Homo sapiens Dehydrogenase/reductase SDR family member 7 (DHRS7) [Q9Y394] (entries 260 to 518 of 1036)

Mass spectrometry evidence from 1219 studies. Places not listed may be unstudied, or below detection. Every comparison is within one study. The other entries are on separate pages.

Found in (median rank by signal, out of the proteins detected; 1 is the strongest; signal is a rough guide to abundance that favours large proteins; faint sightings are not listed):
- A1847 cells	rank 1300 of 4400 (1 study)
- UPMM2 cells	rank 1000 of 3000 (1 study)
- blood platelets	rank 970 of 2600 (4 studies, 700 to 1200)
- mitral valve	rank 1000 of 3000 (1 study)
- HCC1937 cells	rank 1200 of 4100 (1 study)
- iPSC-derived neuronal cells	rank 1700 of 7600 (1 study)
- memory T cells	rank 1400 of 5500 (1 study)
- paraganglioma	rank 1100 of 3500 (1 study)
- liver endothelial cells	rank 1800 of 8400 (1 study)
- trigeminal ganglion	rank 930 of 2300 (1 study)
- high-grade glioma	rank 1100 of 3500 (2 studies, 830 to 1500)
- iPSC-derived cardioids	rank 1300 of 4600 (1 study)
- acute myeloid leukemia cells	rank 1300 of 4300 (1 study)
- pericytes (Homo sapiens with Severe acute respiratory syndrome coronavirus 2)	rank 1600 of 6500 (1 study)
- ME-1 cells	rank 1500 of 5800 (1 study)
- ovarian carcinoma	rank 1300 of 4400 (1 study)
- coronary artery endothelial cells	rank 1200 of 3400 (2 studies, 660 to 1600)
- HGEK-16 gingival keratinocytes (Homo sapiens with Aggregatibacter aphrophilus with Aggregatibacter actinomycetemcomitans)	rank 1100 of 3300 (1 study)
- PEO1 cells	rank 1600 of 6300 (1 study)
- HFF-1 cells	rank 1400 of 4700 (4 studies, 1000 to 1400)
- jejunal enteroids	rank 1600 of 6700 (1 study)
- HSMM-C3 cells	rank 1300 of 4100 (1 study)
- MKL-1 cells (Homo sapiens with Merkel cell polyomavirus)	rank 1200 of 3900 (1 study)
- lentoid bodies	rank 1900 of 8700 (1 study)
- T24 cells	rank 1800 of 7700 (2 studies, 1500 to 2000)
- KG-1a cells	rank 1500 of 6000 (1 study)
- lung endothelial cells	rank 1800 of 8500 (1 study)
- urothelial cells	rank 1700 of 7500 (1 study)
- endothelial cells	rank 1000 of 2700 (2 studies, 390 to 1700)
- neural stem cells	rank 1800 of 8400 (2 studies, 1300 to 2400)
- SNU-C5 cells (Homo sapiens with Escherichia coli)	rank 1900 of 9100 (1 study)
- Panc 10.05 cells	rank 1500 of 5500 (1 study)
- A549-hACE2 cells	rank 1700 of 6700 (1 study)
- CD34+ bone marrow cells	rank 1300 of 4100 (1 study)
- colon mucosa	rank 1200 of 3700 (4 studies, 1000 to 1300)
- A549 cells (Homo sapiens with Human adenovirus C serotype 5)	rank 1500 of 5600 (1 study)
- fibroblasts (Homo sapiens with human cytomegalovirus)	rank 1700 of 6600 (1 study)
- Capan-2 cells	rank 1200 of 3700 (2 studies, 840 to 1600)
- SK-MEL-2 cells	rank 1800 of 8000 (1 study)
- N/TERT keratinocytes	rank 1400 of 4700 (1 study)
- HGEK-16 gingival keratinocytes	rank 1100 of 3100 (1 study)
- urinary bladder	rank 1400 of 4600 (1 study)
- A549-hACE2 cells (Homo sapiens with Severe acute respiratory syndrome coronavirus 2)	rank 1700 of 6700 (1 study)
- SK-MEL-28 cells	rank 1700 of 7000 (2 studies, 1400 to 2100)
- hESC-derived organoids	rank 1700 of 7200 (1 study)
- gastric cancer cell lines	rank 1800 of 7500 (1 study)
- VM-Cub-1 cells	rank 1000 of 2400 (1 study)
- A549-ACE2 cells (Homo sapiens with Severe acute respiratory syndrome-related coronavirus)	rank 1600 of 5700 (1 study)
- kidney endothelial cells	rank 1900 of 8500 (1 study)
- T47D cells	rank 1300 of 3800 (7 studies, 1000 to 2900)
- A549 cells (Homo sapiens with Severe acute respiratory syndrome coronavirus 2)	rank 1300 of 4100 (4 studies, 1100 to 1900)
- skeletal muscle myotubes	rank 1200 of 3400 (2 studies, 1000 to 1400)
- HaCaT cells	rank 1700 of 6600 (5 studies, 400 to 4000)
- skin tumor	rank 1200 of 3500 (2 studies, 360 to 2100)
- HFFF-TERT fibroblasts (Homo sapiens with Human betaherpesvirus 5)	rank 1800 of 7000 (2 studies, 1500 to 2000)
- MRC-5 cells	rank 1400 of 4700 (2 studies, 1400 to 1500)
- Purkinje cells	rank 1200 of 3400 (1 study)
- enteroids	rank 1700 of 6300 (1 study)
- interventricular septum	rank 1600 of 5400 (1 study)
- CD8+ T cells	rank 1100 of 2600 (3 studies, 960 to 1400)
- gastric tumor stroma	rank 840 of 1500 (1 study)
- urothelial cells (Homo sapiens with BK polyomavirus)	rank 1900 of 7500 (1 study)
- urothelial tumor cells	rank 1300 of 3700 (1 study)
- CD3+ T cells	rank 1200 of 3100 (1 study)
- kidney cortex	rank 1500 of 4600 (2 studies, 1100 to 1900)
- SNU-C5 cells	rank 1900 of 8000 (1 study)
- DU145 cells	rank 1700 of 6200 (2 studies, 1000 to 2400)
- Calu-3 cells	rank 1900 of 7400 (2 studies, 1600 to 2100)
- NCI-H1568 cells	rank 1800 of 7200 (1 study)
- NCI-H292 cells	rank 1700 of 6000 (1 study)
- H4 neuroglioma cells	rank 1300 of 3500 (1 study)
- 143B cells	rank 1500 of 4500 (1 study)
- type 1 skeletal muscle fibers	rank 940 of 1900 (1 study)
- gastric tumor tissue immune cells	rank 880 of 1600 (1 study)
- GSC456 glioblastoma stem cells	rank 1800 of 7000 (1 study)
- RD cells	rank 1900 of 7700 (2 studies, 1600 to 2300)
- cardiac endothelial cells	rank 2000 of 8400 (1 study)
- double-positive cells	rank 1700 of 5800 (1 study)
- NUGC-4 cells	rank 1100 of 2300 (1 study)
- urothelial tumoroids	rank 1400 of 3800 (1 study)
- U2OS cells	rank 1600 of 5000 (19 studies, middle half 1300 to 2300)
- sensorimotor cortex	rank 1300 of 3200 (1 study)
- SCC-25 cells	rank 1300 of 3300 (1 study)
- Huh7 cells (Homo sapiens with Dengue virus)	rank 950 of 1800 (1 study)
- duodenum	rank 860 of 1500 (1 study)
- brown adipocytes	rank 1200 of 3100 (1 study)
- frontal cortex	rank 1400 of 4100 (3 studies, 1000 to 2000)
- 92-1 cells	rank 1200 of 2900 (1 study)
- neuroblastoma cells	rank 1400 of 3800 (1 study)
- seminal vesicle	rank 960 of 1800 (1 study)
- NCI-H1975 cells	rank 1700 of 5500 (2 studies, 1500 to 1900)
- myocardium	rank 1200 of 2800 (1 study)
- pancreatic stroma	rank 1700 of 5300 (1 study)
- OE33 cells	rank 1500 of 4600 (2 studies, 1500 to 1600)
- mammary xenograft tumor (Homo sapiens with Mus musculus)	rank 2100 of 8100 (1 study)
- terminal ileum	rank 890 of 1500 (1 study)
- retinal pigment epithelium	rank 1900 of 7100 (1 study)
- alveoli	rank 860 of 1400 (1 study)
- RKO cells	rank 1700 of 5200 (9 studies, middle half 1500 to 2000)
- QH cells	rank 1400 of 3500 (1 study)
- olfactory neuroepithelial cells	rank 1200 of 2900 (1 study)
- dermis	rank 1200 of 2500 (2 studies, 910 to 1400)
- BPH1 cells	rank 920 of 1600 (1 study)
- JHOC-5 cells	rank 1900 of 6900 (2 studies, 1100 to 2800)
- stem cell-derived islets	rank 1600 of 4700 (1 study)
- HEL cells	rank 1700 of 5500 (1 study)
- Huh7 cells (Homo sapiens with Zika virus)	rank 990 of 1800 (1 study)
- kidney tubulointerstitium	rank 1900 of 6800 (1 study)
- femoral artery	rank 1400 of 3600 (1 study)
- breast	rank 1200 of 2600 (5 studies, 580 to 1900)
- fibroblasts	rank 1800 of 5700 (6 studies, 960 to 2500)
- neurons	rank 1800 of 5800 (1 study)
- cortical organoids	rank 1600 of 4900 (4 studies, 1500 to 2200)
- circulating osteoprogenitor cells	rank 1300 of 2900 (1 study)
- colon organoids	rank 1400 of 3300 (3 studies, 1300 to 1400)
- SK-HEP-1 cells	rank 1400 of 3600 (1 study)
- gingival epithelial cells	rank 790 of 1100 (1 study)
- cardiac fibroblasts	rank 1500 of 3900 (1 study)
- ERα-CALUX cells	rank 1600 of 4700 (1 study)
- AMO-1 cells	rank 1700 of 5300 (1 study)
- valve interstitial cells	rank 2100 of 7600 (1 study)
- SW620 cells	rank 1900 of 6800 (3 studies, 1700 to 2900)
- epithelial cells	rank 1300 of 2900 (1 study)
- melanoma	rank 2000 of 7300 (3 studies, 1000 to 2400)
- Calu-3 cells (Homo sapiens with Severe acute respiratory syndrome coronavirus 2)	rank 2000 of 7400 (4 studies, 1900 to 3000)
- HPAF-II cells	rank 1500 of 3800 (2 studies, 1400 to 1600)
- thrombus	rank 830 of 1200 (1 study)
- MEL202 R625G-DEG cells	rank 2100 of 7900 (1 study)
- HUVEC	rank 2100 of 7500 (4 studies, 1700 to 3700)
- HFF-1 cells (Homo sapiens with Monkeypox virus)	rank 1300 of 3000 (1 study)
- differentiated neural progenitor cells	rank 1900 of 5900 (1 study)
- H1944 cells	rank 1200 of 2700 (1 study)
- fibroblasts (Homo sapiens with Murine respirovirus)	rank 2100 of 7300 (1 study)
- visceral adipose tissue	rank 1200 of 2400 (2 studies, 1100 to 1300)
- SEM cells	rank 2200 of 8100 (1 study)
- CaOV3 cells	rank 1700 of 5000 (1 study)
- low-grade serous ovarian carcinoma cell lines	rank 1800 of 5500 (1 study)
- SK-N-BE(2) cells (Homo sapiens with Human alphaherpesvirus 3)	rank 1800 of 5600 (1 study)
- MCF7 and T47D cells	rank 2100 of 7400 (1 study)
- honeycomb cyst airway	rank 1500 of 3500 (1 study)
- cervical squamous cell carcinoma cells	rank 2000 of 6300 (1 study)
- prefrontal cortex	rank 2300 of 8500 (1 study)
- Hs 578T cells	rank 1900 of 5800 (1 study)
- U-87 MG cells	rank 1800 of 5200 (4 studies, 430 to 2600)
- left ventricle	rank 1800 of 5000 (5 studies, 1300 to 2200)
- trophoblast stem cells	rank 1800 of 5200 (2 studies, 1400 to 2200)
- H4 cells	rank 1800 of 5100 (1 study)
- SK-MEL-147 cells	rank 2200 of 8000 (1 study)
- SaOS-2 cells	rank 1800 of 5400 (2 studies, 1600 to 2100)
- fibroblastic foci	rank 1300 of 2700 (1 study)
- 293T cells	rank 1800 of 5400 (2 studies, 1500 to 2200)
- myotubes	rank 1500 of 3700 (2 studies, 1300 to 1700)
- brain endothelial cells	rank 2300 of 8500 (1 study)
- brain	rank 1800 of 4900 (4 studies, 960 to 2300)
- H1975 cells	rank 1400 of 3000 (1 study)
- cerebral organoids	rank 2000 of 6100 (7 studies, 1500 to 4100)
- glioma stem cells	rank 2300 of 8500 (2 studies, 2200 to 2500)
- D283 Med cells	rank 2500 of 9600 (1 study)
- HAP1 cells	rank 2100 of 7100 (10 studies, middle half 1800 to 2200)
- MCF-7 cells	rank 1700 of 4700 (27 studies, middle half 1200 to 2400)
- cultured cancer cells	rank 2300 of 8300 (1 study)
- dermal microvascular endothelial cells	rank 2100 of 6700 (2 studies, 1500 to 2600)
- 293T cells (Homo sapiens with Severe acute respiratory syndrome coronavirus 2)	rank 2200 of 7600 (1 study)
- appendix	rank 1100 of 2000 (1 study)
- Jurkat cells	rank 2100 of 6500 (14 studies, middle half 1600 to 2500)
- cholangiocytes	rank 2200 of 7500 (1 study)
- PSN1 cells	rank 2400 of 8900 (1 study)
- K029A cells	rank 2100 of 6600 (1 study)
- KCNR cells	rank 2400 of 8700 (1 study)
- aortic endothelial cells	rank 2400 of 8600 (1 study)
- coronary artery smooth muscle cells	rank 1600 of 3600 (2 studies, 1500 to 1600)
- pancreatic cancer cells	rank 2100 of 6300 (3 studies, 1200 to 3300)
- CFPAC-1 cells	rank 1200 of 2300 (1 study)
- bone marrow stromal stem cells	rank 1600 of 3700 (1 study)
- WaGa cells (Homo sapiens with Merkel cell polyomavirus)	rank 1700 of 4200 (1 study)
- intestine	rank 1300 of 2600 (1 study)
- amnion	rank 1200 of 2100 (1 study)
- esophageal epithelium	rank 1300 of 2500 (1 study)
- MEG-01 cells	rank 2200 of 7300 (2 studies, 1800 to 2700)
- low-grade serous ovarian cancer cells	rank 1500 of 3400 (1 study)
- BLM cells	rank 2300 of 7700 (1 study)
- HT-1080 cells	rank 1900 of 5000 (5 studies, 1700 to 2300)
- OV231 cells	rank 2200 of 7200 (1 study)
- Ishikawa cells	rank 1900 of 5400 (2 studies, 1300 to 2500)
- bladder cancer cell lines	rank 1800 of 4900 (1 study)
- choroid plexus organoids	rank 2100 of 6300 (1 study)
- granulosa cells	rank 1700 of 4000 (4 studies, 1400 to 2400)
- NB1 cells	rank 2400 of 8300 (2 studies, 1100 to 3700)
- A431 cells	rank 2400 of 7900 (3 studies, 1300 to 3300)
- left atrial appendage	rank 1200 of 2200 (1 study)
- CHP-212 cells	rank 1200 of 1900 (1 study)
- MOLM-13 cells	rank 2300 of 7600 (2 studies, 2100 to 2600)
- endothelial colony forming cells	rank 2400 of 8300 (1 study)
- MDA-MB-415 cells	rank 1700 of 4000 (1 study)
- fibroblasts (Homo sapiens with Human betaherpesvirus 5)	rank 2200 of 6900 (1 study)
- amniotic fluid cells	rank 1400 of 2700 (1 study)
- SD-1 cells	rank 2000 of 5700 (1 study)
- Caco-2 cells (Homo sapiens with Severe acute respiratory syndrome coronavirus 2)	rank 1900 of 5100 (4 studies, 1600 to 3300)
- brain organoids (Homo sapiens with Oropouche virus)	rank 2000 of 5200 (1 study)
- foreskin fibroblasts	rank 1900 of 5100 (2 studies, 1400 to 2500)
- podocytes	rank 1400 of 2700 (2 studies, 1300 to 1500)
- middle temporal gyrus	rank 1500 of 3200 (1 study)
- Caco-2 cells	rank 1800 of 4500 (5 studies, 650 to 2100)
- synovial membrane	rank 2300 of 7000 (1 study)
- SCC13 cells	rank 1800 of 4400 (1 study)
- AML cells	rank 2100 of 6000 (3 studies, 710 to 3000)
- Huh7 cells (Homo sapiens with Poliovirus)	rank 1200 of 1800 (1 study)
- iPSC-derived neurons	rank 2300 of 6800 (6 studies, 890 to 3300)
- dental pulp stem cells	rank 1800 of 4400 (1 study)
- ascending colon	rank 1300 of 2300 (1 study)
- HFE145 cells	rank 1300 of 2400 (1 study)
- PeTa cells	rank 1700 of 3700 (1 study)
- testis	rank 1700 of 3900 (2 studies, 1300 to 2200)
- HEK293T cells	rank 2100 of 5600 (37 studies, middle half 1700 to 2700)
- 22Rv1 cells	rank 2100 of 6000 (5 studies, 1300 to 2800)
- naive T cells	rank 2000 of 5400 (1 study)
- RMG-1 cells	rank 1400 of 2500 (1 study)
- HEK293 cells	rank 2300 of 6700 (38 studies, middle half 1700 to 2800)
- EGI-1 cells	rank 2100 of 5800 (1 study)
- BT-20 cells	rank 2200 of 6000 (2 studies, 1800 to 2600)
- HepG2 cells	rank 2200 of 6400 (18 studies, middle half 1700 to 2700)
- left atrium	rank 2000 of 5300 (1 study)
- HFFF2 cells (Homo sapiens with Human betaherpesvirus 5)	rank 2300 of 6800 (1 study)
- induced regulatory T cells	rank 1700 of 3500 (1 study)
- HepAD38 cells	rank 1900 of 4400 (1 study)
- left ventricle myocardium	rank 1500 of 2700 (2 studies, 1400 to 1500)
- osteoblasts	rank 2400 of 7100 (1 study)
- B cells	rank 1900 of 4400 (2 studies, 1200 to 2600)
- Ramos cells	rank 2300 of 6600 (3 studies, 2200 to 2700)
- SW48 cells	rank 1700 of 3400 (1 study)
- glioblastoma tumor	rank 1600 of 3100 (1 study)
- SQ20B cells	rank 1600 of 3200 (1 study)
- 2-cell embryo	rank 2200 of 6100 (1 study)
- NIH:OVCAR-3 cells	rank 2000 of 4900 (1 study)
- HFFF-TERT fibroblasts	rank 2400 of 6900 (2 studies, 2000 to 2800)
- THP-1 macrophages	rank 2100 of 5500 (7 studies, 890 to 3300)
- heart left ventricle	rank 2100 of 5500 (3 studies, 1800 to 2200)
- HCT116 cells	rank 2200 of 5700 (28 studies, middle half 1700 to 2500)
- EA.hy926 cells	rank 2600 of 7900 (2 studies, 2300 to 2800)
- tumor	rank 2300 of 6200 (1 study)
- pluripotent stem cell-derived neurons	rank 1900 of 4100 (1 study)
- anterior lens capsule	rank 2100 of 5500 (1 study)
- LS180 cells	rank 3000 of 11000 (1 study)
- HFFF-TERT fibroblasts (Homo sapiens with Vaccinia virus)	rank 2400 of 6900 (2 studies, 2100 to 2800)
- motor cortex	rank 1600 of 3000 (1 study)
- intracellular in epithelial cells (Pseudomonas aeruginosa with Homo sapiens)	rank 1900 of 4200 (1 study)
- BJ fibroblasts	rank 1500 of 2500 (1 study)
- QBI-293 cells	rank 2400 of 7000 (1 study)
- KGN cells	rank 1900 of 4100 (3 studies, 1800 to 2500)
- GAMG cells	rank 2400 of 7000 (2 studies, 1000 to 3900)
- MV4-11 cells	rank 2400 of 6700 (5 studies, 1600 to 3100)
- Flp-In T-REx 293 cells	rank 2700 of 8300 (1 study)
- LS174T cells	rank 2300 of 6000 (1 study)
- LP-1 cells	rank 2700 of 8100 (1 study)
- 1BR3-hTERT cells	rank 2500 of 7400 (1 study)
- pancreatic tumor stroma	rank 1300 of 1900 (1 study)
- SK-OV-3 cells	rank 2100 of 4900 (2 studies, 1700 to 2500)
- regulatory T cells	rank 1700 of 3100 (1 study)
- LS1034 cells	rank 2600 of 7900 (1 study)